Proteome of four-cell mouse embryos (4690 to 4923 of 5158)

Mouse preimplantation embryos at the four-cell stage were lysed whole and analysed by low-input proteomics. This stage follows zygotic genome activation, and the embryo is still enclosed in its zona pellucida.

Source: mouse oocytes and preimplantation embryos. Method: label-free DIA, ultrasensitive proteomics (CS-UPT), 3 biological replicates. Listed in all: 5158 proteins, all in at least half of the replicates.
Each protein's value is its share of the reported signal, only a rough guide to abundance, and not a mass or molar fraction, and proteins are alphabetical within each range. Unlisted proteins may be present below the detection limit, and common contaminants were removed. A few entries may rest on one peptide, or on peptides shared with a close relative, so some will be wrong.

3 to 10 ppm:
symbol,protein
Abat,"4-aminobutyrate aminotransferase, mitochondrial"
Acbd6,Acyl-CoA-binding domain-containing protein 6
Agap1,"Arf-GAP with GTPase, ANK repeat and PH domain-containing protein 1"
Akap13,A-kinase anchor protein 13
Alg14,UDP-N-acetylglucosamine transferase subunit ALG14
Amot,Angiomotin
Anapc4,Anaphase-promoting complex subunit 4
Asf1a,Histone chaperone ASF1A
Atg4b,Cysteine protease ATG4B
Atp11b,Phospholipid-transporting ATPase IF
Bag1,BAG family molecular chaperone regulator 1
Bend3,BEN domain-containing protein 3
Brd8,Bromodomain-containing protein 8
Brk1,Protein BRICK1
Btbd18,BTB/POZ domain-containing protein 18
Casp9,Caspase-9
Ccar2,Cell cycle and apoptosis regulator protein 2
Ccdc127,Coiled-coil domain-containing protein 127
Ccdc43,Coiled-coil domain-containing protein 43
Ccdc86,Coiled-coil domain-containing protein 86
Cd1d1,Antigen-presenting glycoprotein CD1d1
Cdc27,Cell division cycle protein 27 homolog
Cdk7,Cyclin-dependent kinase 7
Cdr2,Cerebellar degeneration-related protein 2
Cenpa,Histone H3-like centromeric protein A
Chaf1a,Chromatin assembly factor 1 subunit A
Chid1,Chitinase domain-containing protein 1
Clasp1,CLIP-associating protein 1
Cnpy3,Protein canopy homolog 3
Col6a6,Collagen alpha-6(VI) chain
Coq4,"Ubiquinone biosynthesis protein COQ4 homolog, mitochondrial"
Cpeb1,Cytoplasmic polyadenylation element-binding protein 1
Cry1,Cryptochrome-1
Ctc1,CST complex subunit CTC1
Ctu2,Cytoplasmic tRNA 2-thiolation protein 2
Cyria,CYFIP-related Rac1 interactor A
Dag1,Dystroglycan 1
Dbr1,Lariat debranching enzyme
Dck,Deoxycytidine kinase
Ddx31,ATP-dependent DNA helicase DDX31
Decr2,"Peroxisomal 2,4-dienoyl-CoA reductase [(3E)-enoyl-CoA-producing]"
Derl3,Derlin-3
Dgkd,Diacylglycerol kinase delta
Dhx32,Putative pre-mRNA-splicing factor ATP-dependent RNA helicase DHX32
Dhx57,Putative ATP-dependent RNA helicase DHX57
Dpf3,Zinc finger protein DPF3
Ecd,Protein ecdysoneless homolog
Elapor2,Endosome/lysosome-associated apoptosis and autophagy regulator family member 2
Emg1,Ribosomal RNA small subunit methyltransferase NEP1
Endod1,Endonuclease domain-containing 1 protein
Enpp3,Ectonucleotide pyrophosphatase/phosphodiesterase family member 3
Ep400,E1A-binding protein p400
Epb41l1,Band 4.1-like protein 1
Epn1,Epsin-1
Exosc7,Exosome complex exonuclease RRP42
Eya3,Protein phosphatase EYA3
F11r,Junctional adhesion molecule A
Fam185a,Protein FAM185A
Fchsd1,F-BAR and double SH3 domains protein 1
Fgf1,Fibroblast growth factor 1
Fhod3,FH1/FH2 domain-containing protein 3
Fiz1,Flt3-interacting zinc finger protein 1
Fn1,Fibronectin
Fpgt,Fucose-1-phosphate guanylyltransferase
Gan,Gigaxonin
Gemin6,Gem-associated protein 6
Gins2,DNA replication complex GINS protein PSF2
Glmp,Glycosylated lysosomal membrane protein
Gnptg,N-acetylglucosamine-1-phosphotransferase subunit gamma
Gpat3,Glycerol-3-phosphate acyltransferase 3
Gpr107,Protein GPR107
Gpt2,Alanine aminotransferase 2
Grb7,Growth factor receptor-bound protein 7
H6pd,GDH/6PGL endoplasmic bifunctional protein
Hip1,Huntingtin-interacting protein 1
Hypk,Huntingtin-interacting protein K
Iba57,"Iron-sulfur cluster assembly factor IBA57, mitochondrial"
Idh2,"Isocitrate dehydrogenase [NADP], mitochondrial"
Ilvbl,2-hydroxyacyl-CoA lyase 2
Ino80c,INO80 complex subunit C
Irf2bpl,Probable E3 ubiquitin-protein ligase IRF2BPL
Itga2,Integrin alpha-2
Itgb3,Integrin beta-3
Itm2b,Integral membrane protein 2B
Ivns1abp,Influenza virus NS1A-binding protein homolog
Katnbl1,KATNB1-like protein 1
Kcnq1,Potassium voltage-gated channel subfamily KQT member 1
Kif1b,Kinesin-like protein KIF1B
Kifc3,Kinesin-like protein KIFC3
Klhl28,Kelch-like protein 28
Klhl8,Kelch-like protein 8
Klhl9,Kelch-like protein 9
Knop1,Lysine-rich nucleolar protein 1
Krt18,"Keratin, type I cytoskeletal 18"
Lmbrd2,G-protein coupled receptor-associated protein LMBRD2
Lpcat3,Lysophospholipid acyltransferase 5
Lpp,Lipoma-preferred partner homolog
Lrba,Lipopolysaccharide-responsive and beige-like anchor protein
LRWD1,Leucine-rich repeat and WD repeat-containing protein 1
Mbd3,Methyl-CpG-binding domain protein 3
Mboat2,Membrane-bound glycerophospholipid O-acyltransferase 2
Med15,Mediator of RNA polymerase II transcription subunit 15
Mettl15,12S rRNA N(4)-cytidine methyltransferase METTL15
Mga,MAX gene-associated protein
Mllt3,Protein AF-9
Morf4l1,Mortality factor 4-like protein 1
Mrfap1,MORF4 family-associated protein 1
Mrpl23,Large ribosomal subunit protein uL23m
Mrps17,Small ribosomal subunit protein uS17m
Mrps21,Small ribosomal subunit protein bS21m
Mrps9,Small ribosomal subunit protein uS9m
Msn,Moesin
Mtf2,Metal-response element-binding transcription factor 2
Mtif2,"Translation initiation factor IF-2, mitochondrial"
Mttp,Microsomal triglyceride transfer protein large subunit
Mvk,Mevalonate kinase
Myadm,Myeloid-associated differentiation marker
Nbn,Nibrin
Ncbp3,Nuclear cap-binding protein subunit 3
Ncoa3,Nuclear receptor coactivator 3
Nde1,Nuclear distribution protein nudE homolog 1
Ndufaf8,NADH dehydrogenase [ubiquinone] 1 alpha subcomplex assembly factor 8
Nedd4,E3 ubiquitin-protein ligase NEDD4
Ngrn,Neugrin
Nipbl,Nipped-B-like protein
Nobox,Homeobox protein NOBOX
Nt5c,"5'(3')-deoxyribonucleotidase, cytosolic type"
Nudt4,Diphosphoinositol polyphosphate phosphohydrolase 2
P4ha1,Prolyl 4-hydroxylase subunit alpha-1
Pcbp3,Poly(rC)-binding protein 3
Pcgf6,Polycomb group RING finger protein 6
Pcif1,mRNA (2'-O-methyladenosine-N(6)-)-methyltransferase
Pdcl3,Phosducin-like protein 3
Pip4k2b,Phosphatidylinositol 5-phosphate 4-kinase type-2 beta
Plcg1,"1-phosphatidylinositol 4,5-bisphosphate phosphodiesterase gamma-1"
Plcg2,"1-phosphatidylinositol 4,5-bisphosphate phosphodiesterase gamma-2"
Plk4,Serine/threonine-protein kinase PLK4
Poc1a,POC1 centriolar protein homolog A
Polb,DNA polymerase beta
Pole,DNA polymerase epsilon catalytic subunit A
Polr3k,DNA-directed RNA polymerase III subunit RPC10
Ppp6r2,Serine/threonine-protein phosphatase 6 regulatory subunit 2
Ppt1,Palmitoyl-protein thioesterase 1
Pramel7,Preferentially expressed antigen in melanoma-like protein 7
Prickle1,Prickle-like protein 1
Prim2,DNA primase large subunit
Prpsap1,Phosphoribosyl pyrophosphate synthase-associated protein 1
Psrc1,Proline/serine-rich coiled-coil protein 1
Ptdss1,Phosphatidylserine synthase 1
Q6PIU9,Uncharacterized protein FLJ45252 homolog
Q91Z58,Uncharacterized protein C6orf132 homolog
Rab31,Ras-related protein Rab-31
Rai14,Ankycorbin
Rapgef5,Rap guanine nucleotide exchange factor 5
Rbpj,Recombining binding protein suppressor of hairless
Rcan3,Calcipressin-3
Rcl1,RNA 3'-terminal phosphate cyclase-like protein
Rdh13,Retinol dehydrogenase 13
Rmc1,Regulator of MON1-CCZ1 complex
Rnf115,E3 ubiquitin-protein ligase RNF115
Rph3a,Rabphilin-3A
Rprd2,Regulation of nuclear pre-mRNA domain-containing protein 2
Rptor,Regulatory-associated protein of mTOR
Rras,Ras-related protein R-Ras
Rreb1,Ras-responsive element-binding protein 1
Rrp1b,Ribosomal RNA processing protein 1 homolog B
Rrp7a,Ribosomal RNA-processing protein 7 homolog A
Rtn1,Reticulon-1
Rybp,RING1 and YY1-binding protein
S100a11,Protein S100-A11
S100a14,Protein S100-A14
Saal1,Protein SAAL1
Sclt1,Sodium channel and clathrin linker 1
Sdr9c7,Short-chain dehydrogenase/reductase family 9C member 7
Sec24a,Protein transport protein Sec24A
Sepsecs,O-phosphoseryl-tRNA(Sec) selenium transferase
Serinc1,Serine incorporator 1
Serpine2,Glia-derived nexin
Sesn2,Sestrin-2
Sh3yl1,SH3 domain-containing YSC84-like protein 1
Shoc2,Leucine-rich repeat protein SHOC-2
Slc25a32,Solute carrier family 25 member 32
Slc31a1,High affinity copper uptake protein 1
Slc5a6,Sodium-dependent multivitamin transporter
Slc7a1,High affinity cationic amino acid transporter 1
Slc9a1,Sodium/hydrogen exchanger 1
Smap,Small acidic protein
Smarcal1,SWI/SNF-related matrix-associated actin-dependent regulator of chromatin subfamily A-like protein 1
Snrnp27,U4/U6.U5 small nuclear ribonucleoprotein 27 kDa protein
Snx1,Sorting nexin-1
Sp6,Transcription factor Sp6
Sprtn,DNA-dependent metalloprotease SPRTN
Src,Proto-oncogene tyrosine-protein kinase Src
Steep1,STING ER exit protein
Ston2,Stonin-2
Suds3,Sin3 histone deacetylase corepressor complex component SDS3
Susd3,Sushi domain-containing protein 3
Swi5,DNA repair protein SWI5 homolog
Taco1,Translational activator of cytochrome c oxidase 1
Taf6,Transcription initiation factor TFIID subunit 6
Tagln2,Transgelin-2
Tasor,Protein TASOR
Tjp3,Tight junction protein ZO-3
Tle3,Transducin-like enhancer protein 3
Tmbim1,Protein lifeguard 3
Tmem184c,Transmembrane protein 184C
Tmem87a,Transmembrane protein 87A
Tmod2,Tropomodulin-2
Tnks,Poly [ADP-ribose] polymerase tankyrase-1
Topbp1,DNA topoisomerase 2-binding protein 1
Trim24,Transcription intermediary factor 1-alpha
Trmt10a,tRNA methyltransferase 10 homolog A
Tsc2,Tuberin
Tubgcp2,Gamma-tubulin complex component 2
Txnl4a,Thioredoxin-like protein 4A
Tyro3,Tyrosine-protein kinase receptor TYRO3
Tysnd1,Peroxisomal leader peptide-processing protease
Usp20,Ubiquitin carboxyl-terminal hydrolase 20
Uxt,Protein UXT
Vps28,Vacuolar protein sorting-associated protein 28 homolog
Vps9d1,VPS9 domain-containing protein 1
Wasf1,Actin-binding protein WASF1
Wdr12,Ribosome biogenesis protein WDR12
Wdr7,WD repeat-containing protein 7
Wdr70,WD repeat-containing protein 70
Wdr76,WD repeat-containing protein 76
Wnt6,Protein Wnt-6
Zc3h8,Zinc finger CCCH domain-containing protein 8
Zfp91,E3 ubiquitin-protein ligase ZFP91
Znf48,Zinc finger protein 48
Znfx1,NFX1-type zinc finger-containing protein 1
Zng1,Zinc-regulated GTPase metalloprotein activator 1
Znhit6,Box C/D snoRNA protein 1
Zswim3,Zinc finger SWIM domain-containing protein 3